# LOC_Os03g31400, RING-type E3 ubiquitin transferase in Oryza sativa

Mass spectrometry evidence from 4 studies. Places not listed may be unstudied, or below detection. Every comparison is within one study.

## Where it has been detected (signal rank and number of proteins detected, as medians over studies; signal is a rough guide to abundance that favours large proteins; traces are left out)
• leaf  rank 1500 of 4500 (2 studies, 1400 to 1600)
• shoot (Oryza sativa with Rhizoctonia solani)  rank 1500 of 4300 (1 study)
• shoot  rank 1600 of 4300 (1 study)
• anther  rank 1000 of 1600 (1 study)
• leaf (Oryza sativa with Magnaporthe oryzae)  rank 1300 of 2300 (1 study)